Title: Arabidopsis thaliana ACLB-2, ATP-citrate synthase beta chain protein 2 [Q9FGX1]

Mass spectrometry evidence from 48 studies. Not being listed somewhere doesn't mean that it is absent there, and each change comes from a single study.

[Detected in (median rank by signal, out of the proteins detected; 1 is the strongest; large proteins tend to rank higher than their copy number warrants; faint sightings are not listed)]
- seed [rank 720 of 4600 (2 studies, 410 to 1000)]
- leaf epidermis (Arabidopsis thaliana with Fusarium graminearum) [rank 760 of 3600 (1 study)]
- leaf epidermis [rank 810 of 3700 (1 study)]
- seedling (Arabidopsis thaliana with Actinacidiphila cocklensis) [rank 700 of 2400 (1 study)]
- rosette [rank 880 of 3100 (4 studies, 660 to 1400)]
- seedling (Arabidopsis thaliana with Actinacidiphila bryophytorum) [rank 780 of 2400 (1 study)]
- cultured cells [rank 1000 of 3500 (3 studies, 710 to 2900)]
- root [rank 1300 of 5700 (6 studies, 300 to 3300)]
- seedling [rank 1400 of 4100 (14 studies, middle half 570 to 1800)]
- dry seed [rank 1300 of 2800 (1 study)]
- shoot [rank 1800 of 4400 (5 studies, 470 to 2100)]
- embryo [rank 1200 of 1900 (1 study)]
- whole plant [rank 2000 of 4600 (5 studies, 280 to 3700)]
- leaf [rank 1700 of 3000 (6 studies, 610 to 1900)]
- cell suspension culture [rank 2300 of 4800 (1 study)]
- mature pollen [rank 2500 of 3700 (1 study)]

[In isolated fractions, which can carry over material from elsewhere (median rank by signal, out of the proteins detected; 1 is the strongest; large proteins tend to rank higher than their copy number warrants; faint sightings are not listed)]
- cotyledon, soluble fraction [rank 82 of 1800 (1 study)]
- hypocotyl, cytosol [rank 200 of 2900 (1 study)]
- seed, monosomes [rank 1300 of 6300 (1 study)]
- seed, polysomes [rank 1300 of 6400 (1 study)]

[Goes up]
- Cvi-0 vs Col-0, imbibed seeds, polysomal fraction — seeds of Arabidopsis thaliana accession Cvi-0 vs seeds of Arabidopsis thaliana accession Col-0 — 2.4-fold (n=3)
- nitrogen starvation vs control with nitrogen — Arabidopsis thaliana Col-0 plants — 1.9-fold (n=4)
- nitrogen starvation vs control with nitrogen, in atg5 knockout — Arabidopsis thaliana plants — 1.6-fold (n=4)
- nitrogen starvation vs control with nitrogen, in atg7 knockout — Arabidopsis thaliana plants — 1.6-fold (n=4)
- nitrogen starvation vs control with nitrogen, in atg8 nine-gene mutant — Arabidopsis thaliana plants — 1.9-fold (n=4)

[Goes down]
- 48 h white light vs 0 h (etiolated) — whole seedlings of Arabidopsis thaliana Col-0 grown 3 days in the dark — 1.6-fold (n=3)
- 72 h white light vs 0 h (etiolated) — whole seedlings of Arabidopsis thaliana Col-0 grown 3 days in the dark — 1.5-fold (n=3)
- 96 h white light vs 0 h (etiolated) — whole seedlings of Arabidopsis thaliana Col-0 grown 3 days in the dark — 1.5-fold (n=3)

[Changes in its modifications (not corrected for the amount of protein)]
- K327 ubiquitination (K-ε-GG) (Q9FGX1): dexamethasone (10 µM, 6 h, VND7 induction) vs mock, in VND7-VP16-GR line — 10-day-old Arabidopsis thaliana seedlings — 2.7-fold higher (n=4)